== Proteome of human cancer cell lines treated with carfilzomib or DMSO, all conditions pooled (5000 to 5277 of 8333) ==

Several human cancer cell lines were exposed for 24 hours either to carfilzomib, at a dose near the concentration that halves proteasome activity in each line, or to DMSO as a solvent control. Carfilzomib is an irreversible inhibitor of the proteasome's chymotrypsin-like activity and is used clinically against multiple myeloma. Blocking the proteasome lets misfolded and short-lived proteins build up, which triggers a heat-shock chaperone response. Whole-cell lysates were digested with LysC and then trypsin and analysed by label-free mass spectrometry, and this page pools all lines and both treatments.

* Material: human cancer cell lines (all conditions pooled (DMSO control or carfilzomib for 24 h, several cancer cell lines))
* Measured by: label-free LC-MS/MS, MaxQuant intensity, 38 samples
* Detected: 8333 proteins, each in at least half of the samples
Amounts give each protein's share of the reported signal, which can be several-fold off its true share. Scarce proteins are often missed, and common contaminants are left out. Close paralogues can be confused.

rank	gene	description	amount (ppm)
5000	FBXL6	F-box/LRR-repeat protein 6	10
5001	CYP4F11	Cytochrome P450 4F11	10
5002	EMC8	ER membrane protein complex subunit 8	10
5003	WDCP	WD repeat and coiled-coil-containing protein	10
5004	ARHGEF18	Rho guanine nucleotide exchange factor 18	10
5005	AUH	Methylglutaconyl-CoA hydratase, mitochondrial	10
5006	AMBRA1	Activating molecule in BECN1-regulated autophagy protein 1	10
5007	LRRC14B	Leucine-rich repeat-containing protein 14B	10
5008	BSDC1	BSD domain-containing protein 1	10
5009	TDP1	Tyrosyl-DNA phosphodiesterase 1	10
5010	MST1R	Macrophage-stimulating protein receptor	10
5011	SIRT2	NAD-dependent protein deacetylase sirtuin-2	10
5012	AGPAT2	1-acyl-sn-glycerol-3-phosphate acyltransferase beta	10
5013	HIF1AN	Hypoxia-inducible factor 1-alpha inhibitor	10
5014	GDA	Guanine deaminase	10
5015	NF2	Merlin	10
5016	ZNF451	E3 SUMO-protein ligase ZNF451	10
5017	CC2D1B	Coiled-coil and C2 domain-containing protein 1B	10
5018	IKZF3	Zinc finger protein Aiolos	10
5019	RBMS1/RBMS3	RNA-binding motif, single-stranded-interacting protein 1	10
5020	DOLK	Dolichol kinase	10
5021	PLPP1	Phospholipid phosphatase 1	10
5022	YPEL5	Protein yippee-like 5	10
5023	CARNMT1	Carnosine N-methyltransferase	10
5024	HIKESHI	Protein Hikeshi	10
5025	NFX1	Transcriptional repressor NF-X1	10
5026	CTU1	Cytoplasmic tRNA 2-thiolation protein 1	10
5027	RABEPK	Rab9 effector protein with kelch motifs	10
5028	SOS1	Son of sevenless homolog 1	10
5029	DROSHA	Ribonuclease 3	10
5030	HECTD4	Probable E3 ubiquitin-protein ligase HECTD4	10
5031	JMJD1C	Probable JmjC domain-containing histone demethylation protein 2C	10
5032	NME7	Nucleoside diphosphate kinase homolog 7	10
5033	SPC24	Kinetochore protein Spc24	10
5034	TMEM256	Transmembrane protein 256	10
5035	L1RE1	LINE-1 retrotransposable element ORF1 protein	10
5036	WDR24	GATOR2 complex protein WDR24	10
5037	MPC1	Mitochondrial pyruvate carrier 1	10
5038	VIPAS39	Spermatogenesis-defective protein 39 homolog	10
5039	KALRN	Kalirin	10
5040	ASB1	Ankyrin repeat and SOCS box protein 1	10
5041	SIAE	Sialate O-acetylesterase	10
5042	NCOR2	Nuclear receptor corepressor 2	10
5043	UQCC4	Ubiquinol-cytochrome c reductase complex assembly factor 4	10
5044	FN3K	Fructosamine-3-kinase	10
5045	WBP4	WW domain-binding protein 4	10
5046	SAP30	Histone deacetylase complex subunit SAP30	10
5047	RBM15B	Putative RNA-binding protein 15B	10
5048	TBCC	Tubulin-specific chaperone C	10
5049	DYRK1A	Dual specificity tyrosine-phosphorylation-regulated kinase 1A	10
5050	VPS41	Vacuolar protein sorting-associated protein 41 homolog	10
5051	MBD1	Methyl-CpG-binding domain protein 1	10
5052	ALDH1L1	Cytosolic 10-formyltetrahydrofolate dehydrogenase	9.9
5053	RNF25	E3 ubiquitin-protein ligase RNF25	9.9
5054	WDR54	WD repeat-containing protein 54	9.9
5055	PLD4	5'-3' exonuclease PLD4	9.9
5056	SLC30A9	Proton-coupled zinc antiporter SLC30A9, mitochondrial	9.9
5057	SH2D4A	SH2 domain-containing protein 4A	9.9
5058	SPAG1	Sperm-associated antigen 1	9.9
5059	SIRT1	NAD-dependent protein deacetylase sirtuin-1	9.9
5060	TAF4	Transcription initiation factor TFIID subunit 4	9.9
5061	P3H4	Endoplasmic reticulum protein SC65	9.9
5062	SNUPN	Snurportin-1	9.9
5063	PPP1R11	E3 ubiquitin-protein ligase PPP1R11	9.9
5064	GMNN	Geminin	9.9
5065	PIK3CA	Phosphatidylinositol 4,5-bisphosphate 3-kinase catalytic subunit alpha isoform	9.9
5066	PARD3	Partitioning defective 3 homolog	9.9
5067	ZBTB21	Zinc finger and BTB domain-containing protein 21	9.9
5068	CBX4	E3 SUMO-protein ligase CBX4	9.9
5069	ZMAT2	Zinc finger matrin-type protein 2	9.8
5070	H2AC18/H2AC20	Histone H2A type 2-A	9.8
5071	NFIB	Nuclear factor 1 B-type	9.8
5072	SMTN	Smoothelin	9.8
5073	EPS8L1	Epidermal growth factor receptor kinase substrate 8-like protein 1	9.8
5074	TRAPPC6B	Trafficking protein particle complex subunit 6B	9.8
5075	ZNF384	Zinc finger protein 384	9.8
5076	RRP36	Ribosomal RNA processing protein 36 homolog	9.8
5077	DHRS2	Dehydrogenase/reductase SDR family member 2, mitochondrial	9.8
5078	PAN2	PAN2-PAN3 deadenylation complex catalytic subunit PAN2	9.8
5079	COX8A	Cytochrome c oxidase subunit 8A, mitochondrial	9.8
5080	AFTPH	Aftiphilin	9.8
5081	URGCP	Up-regulator of cell proliferation	9.8
5082	XIAP	E3 ubiquitin-protein ligase XIAP	9.8
5083	TSPAN3	Tetraspanin-3	9.8
5084	TMEM222	Transmembrane protein 222	9.8
5085	CDK5RAP2	CDK5 regulatory subunit-associated protein 2	9.8
5086	TBCK	TBC domain-containing protein kinase-like protein	9.8
5087	RTN4IP1	NAD(P)H oxidoreductase RTN4IP1, mitochondrial	9.8
5088	CDAN1	Codanin-1	9.7
5089	BNC2	Zinc finger protein basonuclin-2	9.7
5090	TRUB2	Pseudouridylate synthase TRUB2, mitochondrial	9.7
5091	ADARB1	Double-stranded RNA-specific editase 1	9.7
5092	TNFAIP2	Tumor necrosis factor alpha-induced protein 2	9.7
5093	MAP2K7	Dual specificity mitogen-activated protein kinase kinase 7	9.7
5094	TSEN2	tRNA-splicing endonuclease subunit Sen2	9.7
5095	C6orf47	Uncharacterized protein C6orf47	9.7
5096	ZFTRAF1	Zinc finger TRAF-type-containing protein 1	9.7
5097	VAV2	Guanine nucleotide exchange factor VAV2	9.7
5098	MRTFB	Myocardin-related transcription factor B	9.6
5099	SMURF2	E3 ubiquitin-protein ligase SMURF2	9.6
5100	CBLL1	E3 ubiquitin-protein ligase Hakai	9.6
5101	HECW2	E3 ubiquitin-protein ligase HECW2	9.6
5102	ITM2A	Integral membrane protein 2A	9.6
5103	UQCRH/UQCRHL	Cytochrome b-c1 complex subunit 6, mitochondrial	9.6
5104	UBAP1	Ubiquitin-associated protein 1	9.6
5105	EML1	Echinoderm microtubule-associated protein-like 1	9.6
5106	PUSL1	tRNA pseudouridine synthase-like 1	9.6
5107	SCD5	Stearoyl-CoA desaturase 5	9.6
5108	PHF23	PHD finger protein 23	9.6
5109	GATB	Glutamyl-tRNA(Gln) amidotransferase subunit B, mitochondrial	9.6
5110	RIMOC1	RAB7A-interacting MON1-CCZ1 complex subunit 1	9.6
5111	MPLKIP	M-phase-specific PLK1-interacting protein	9.6
5112	IRF5	Interferon regulatory factor 5	9.6
5113	TM7SF2	Delta(14)-sterol reductase TM7SF2	9.6
5114	KIFAP3	Kinesin-associated protein 3	9.6
5115	ZDHHC5	Palmitoyltransferase ZDHHC5	9.5
5116	KDM3A	Lysine-specific demethylase 3A	9.5
5117	TMEM50A	Transmembrane protein 50A	9.5
5118	MLF2	Myeloid leukemia factor 2	9.5
5119	ATP7A	Copper-transporting ATPase 1	9.5
5120	CHMP1A	Charged multivesicular body protein 1A	9.5
5121	NRDE2	Nuclear exosome regulator NRDE2	9.5
5122	MAPK12	Mitogen-activated protein kinase 12	9.5
5123	ALG11	GDP-Man:Man(3)GlcNAc(2)-PP-Dol alpha-1,2-mannosyltransferase	9.5
5124	FCHO2	F-BAR domain only protein 2	9.5
5125	PARL	Presenilin-associated rhomboid-like protein, mitochondrial	9.5
5126	ZNF280C	Zinc finger protein 280C	9.5
5127	ARFIP2	Arfaptin-2	9.5
5128	DTX3L	E3 ubiquitin-protein ligase DTX3L	9.5
5129	HS1BP3	HCLS1-binding protein 3	9.5
5130	TMEM50B	Transmembrane protein 50B	9.5
5131	NCOA2	Nuclear receptor coactivator 2	9.5
5132	METTL2B	tRNA N(3)-cytidine methyltransferase METTL2B	9.4
5133	INTS10	Integrator complex subunit 10	9.4
5134	EIF4EBP1	Eukaryotic translation initiation factor 4E-binding protein 1	9.4
5135	EHD2	EH domain-containing protein 2	9.4
5136	RIPK2	Receptor-interacting serine/threonine-protein kinase 2	9.4
5137	ATP2B3/ATP2B2	Plasma membrane calcium-transporting ATPase 3	9.4
5138	RALGAPA1	Ral GTPase-activating protein subunit alpha-1	9.4
5139	PI4K2B	Phosphatidylinositol 4-kinase type 2-beta	9.4
5140	SNX14	Sorting nexin-14	9.4
5141	PHRF1	PHD and RING finger domain-containing protein 1	9.4
5142	CRYBG1	Beta/gamma crystallin domain-containing protein 1	9.4
5143	ICAM2	Intercellular adhesion molecule 2	9.4
5144	NUDT4	Diphosphoinositol polyphosphate phosphohydrolase 2	9.4
5145	ANKMY2	Ankyrin repeat and MYND domain-containing protein 2	9.4
5146	CNOT6L	CCR4-NOT transcription complex subunit 6-like	9.3
5147	MXRA7	Matrix-remodeling-associated protein 7	9.3
5148	CMC2	COX assembly mitochondrial protein 2 homolog	9.3
5149	MTX3	Metaxin-3	9.3
5150	PLEKHH3	Pleckstrin homology domain-containing family H member 3	9.3
5151	GATM	Glycine amidinotransferase, mitochondrial	9.3
5152	TP53I3	Quinone oxidoreductase PIG3	9.3
5153	TWNK	Twinkle mtDNA helicase	9.3
5154	TRIOBP	TRIO and F-actin-binding protein	9.3
5155	CYP2S1	Cytochrome P450 2S1	9.3
5156	KNSTRN	Small kinetochore-associated protein	9.3
5157	ATP2A3	Sarcoplasmic/endoplasmic reticulum calcium ATPase 3	9.3
5158	GNB1L	Guanine nucleotide-binding protein subunit beta-like protein 1	9.3
5159	AHCYL2	Adenosylhomocysteinase 3	9.3
5160	RHPN2	Rhophilin-2	9.3
5161	ADO	2-aminoethanethiol dioxygenase	9.3
5162	INA	Alpha-internexin	9.3
5163	RABEP2	Rab GTPase-binding effector protein 2	9.3
5164	TRIM16	Tripartite motif-containing protein 16	9.3
5165	AXL	Tyrosine-protein kinase receptor UFO	9.3
5166	PHACTR4	Phosphatase and actin regulator 4	9.3
5167	BRAF	Serine/threonine-protein kinase B-raf	9.3
5168	CHCHD1	Small ribosomal subunit protein mS37	9.2
5169	CERS1	Ceramide synthase 1	9.2
5170	TBC1D22A	TBC1 domain family member 22A	9.2
5171	ZC2HC1A	Zinc finger C2HC domain-containing protein 1A	9.2
5172	FAM32A	Protein FAM32A	9.2
5173	CNNM4	Metal transporter CNNM4	9.2
5174	ARK2N	Protein ARK2N	9.2
5175	PANX1	Pannexin-1	9.2
5176	TRIM41	E3 ubiquitin-protein ligase TRIM41	9.2
5177	DENND4B	DENN domain-containing protein 4B	9.2
5178	CEBPB	CCAAT/enhancer-binding protein beta	9.2
5179	CARD19	Caspase recruitment domain-containing protein 19	9.2
5180	KBTBD4	Kelch repeat and BTB domain-containing protein 4	9.1
5181	C12orf57	Protein C10	9.1
5182	CWC25	Pre-mRNA-splicing factor CWC25 homolog	9.1
5183	VEZF1	Vascular endothelial zinc finger 1	9.1
5184	SULT1A4/SULT1A3	Sulfotransferase 1A4	9.1
5185	WDR20	WD repeat-containing protein 20	9.1
5186	STX17	Syntaxin-17	9.1
5187	COMMD5	COMM domain-containing protein 5	9.1
5188	SP1	Transcription factor Sp1	9.1
5189	TMEM185B/TMEM185A	Transmembrane protein 185B	9.1
5190	ALPP	Alkaline phosphatase, placental type	9.1
5191	LIPA	Lysosomal acid lipase/cholesteryl ester hydrolase	9.1
5192	PPP2R2D	Serine/threonine-protein phosphatase 2A 55 kDa regulatory subunit B delta isoform	9.1
5193	GLB1L2	Beta-galactosidase-1-like protein 2	9
5194	UCKL1	Uridine-cytidine kinase-like 1	9
5195	ZNF346	Zinc finger protein 346	9
5196	TMEM9	Proton-transporting V-type ATPase complex assembly regulator TMEM9	9
5197	ZDHHC13	Palmitoyltransferase ZDHHC13	9
5198	TSPYL2	Testis-specific Y-encoded-like protein 2	9
5199	FSD1	Fibronectin type III and SPRY domain-containing protein 1	9
5200	FADS1	Acyl-CoA (8-3)-desaturase	9
5201	CENPH	Centromere protein H	9
5202	SERINC3	Serine incorporator 3	9
5203	POLR3E	DNA-directed RNA polymerase III subunit RPC5	9
5204	KCTD15	BTB/POZ domain-containing protein KCTD15	9
5205	TBP	TATA-box-binding protein	9
5206	GULP1	PTB domain-containing engulfment adapter protein 1	9
5207	F8A1	40-kDa huntingtin-associated protein	9
5208	FBXO21	F-box only protein 21	9
5209	EFR3A	Protein EFR3 homolog A	9
5210	TMEM209	Transmembrane protein 209	9
5211	ADAMTSL2	ADAMTS-like protein 2	9
5212	MYO19	Unconventional myosin-XIX	9
5213	ALG13	UDP-N-acetylglucosamine transferase subunit ALG13	8.9
5214	BIN2	Bridging integrator 2	8.9
5215	PHKA2	Phosphorylase b kinase regulatory subunit alpha, liver isoform	8.9
5216	FAM177A1	Protein FAM177A1	8.9
5217	CALB2	Calretinin	8.9
5218	SNX18	Sorting nexin-18	8.9
5219	ACTR5	Actin-related protein 5	8.9
5220	TMEM131	Transmembrane protein 131	8.9
5221	SLC19A1	Reduced folate transporter	8.9
5222	FHIT	Bis(5'-adenosyl)-triphosphatase	8.9
5223	GSDMA	Gasdermin-A	8.9
5224	PAXIP1	PAX-interacting protein 1	8.9
5225	ARL13B	ADP-ribosylation factor-like protein 13B	8.8
5226	CRYBG3	Very large A-kinase anchor protein	8.8
5227	PIH1D1	PIH1 domain-containing protein 1	8.8
5228	CTDNEP1	CTD nuclear envelope phosphatase 1	8.8
5229	LZTR1	Leucine-zipper-like transcriptional regulator 1	8.8
5230	CDK5RAP1	Mitochondrial tRNA methylthiotransferase CDK5RAP1	8.8
5231	MLLT1	Protein ENL	8.8
5232	PLD2	Phospholipase D2	8.8
5233	MPV17L2	Mpv17-like protein 2	8.8
5234	CD55	Complement decay-accelerating factor	8.8
5235	RREB1	Ras-responsive element-binding protein 1	8.8
5236	ITSN1	Intersectin-1	8.8
5237	GALNS	N-acetylgalactosamine-6-sulfatase	8.8
5238	FNBP1L	Formin-binding protein 1-like	8.7
5239	TEAD1	Transcriptional enhancer factor TEF-1	8.7
5240	ENPP4	Bis(5'-adenosyl)-triphosphatase ENPP4	8.7
5241	ZMIZ1	Zinc finger MIZ domain-containing protein 1	8.7
5242	VPS13B	Intermembrane lipid transfer protein VPS13B	8.7
5243	ANGEL2	Protein angel homolog 2	8.7
5244	NAA16	N-alpha-acetyltransferase 16, NatA auxiliary subunit	8.7
5245	AFAP1L2	Actin filament-associated protein 1-like 2	8.7
5246	NAAA	N-acylethanolamine-hydrolyzing acid amidase	8.7
5247	PARVB	Beta-parvin	8.7
5248	EPB41L5	Band 4.1-like protein 5	8.7
5249	SOWAHC	Ankyrin repeat domain-containing protein SOWAHC	8.7
5250	EPHB4	Ephrin type-B receptor 4	8.7
5251	TMEM102	Transmembrane protein 102	8.7
5252	C6orf89	Bombesin receptor-activated protein C6orf89	8.7
5253	YIPF4	Protein YIPF4	8.7
5254	ZNF507	Zinc finger protein 507	8.7
5255	GTF2H1	General transcription factor IIH subunit 1	8.7
5256	UNC119	Protein unc-119 homolog A	8.7
5257	AIM2	Interferon-inducible protein AIM2	8.7
5258	AMPD1	AMP deaminase 1	8.7
5259	RNF185	E3 ubiquitin-protein ligase RNF185	8.7
5260	TAF10	Transcription initiation factor TFIID subunit 10	8.7
5261	TFAP4	Transcription factor AP-4	8.6
5262	GINS1	DNA replication complex GINS protein PSF1	8.6
5263	RCSD1	CapZ-interacting protein	8.6
5264	TRIM32	E3 ubiquitin-protein ligase TRIM32	8.6
5265	POLG2	DNA polymerase subunit gamma-2	8.6
5266	NR2F6	Nuclear receptor subfamily 2 group F member 6	8.6
5267	PHLDB1	Pleckstrin homology-like domain family B member 1	8.6
5268	PTGR2	Prostaglandin reductase 2	8.6
5269	TSSC4	U5 small nuclear ribonucleoprotein TSSC4	8.6
5270	COMMD7	COMM domain-containing protein 7	8.6
5271	FHIP2B	FHF complex subunit HOOK-interacting protein 2B	8.6
5272	DPP8	Dipeptidyl peptidase 8	8.6
5273	HOMER1	Homer protein homolog 1	8.6
5274	TRAF3IP1	TRAF3-interacting protein 1	8.6
5275	SLC9A6	Sodium/hydrogen exchanger 6	8.6
5276	HPS5	BLOC-2 complex member HPS5	8.6
5277	MSRB3	Methionine-R-sulfoxide reductase B3	8.5